ENAH – ENAH actin regulator, Chlorocebus sabaeus [A0A0D9RUQ9]

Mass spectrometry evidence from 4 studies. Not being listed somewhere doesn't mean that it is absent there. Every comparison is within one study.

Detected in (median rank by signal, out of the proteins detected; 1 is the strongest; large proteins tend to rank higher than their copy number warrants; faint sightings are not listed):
Vero E6 cells (Chlorocebus sabaeus with Severe acute respiratory syndrome coronavirus 2) [no. 640 of 4400 (3 studies, 530 to 1800)]
Vero E6 cells [no. 770 of 5100 (2 studies, 690 to 850)]
COS-7 cells [no. 1300 of 7900 (1 study)]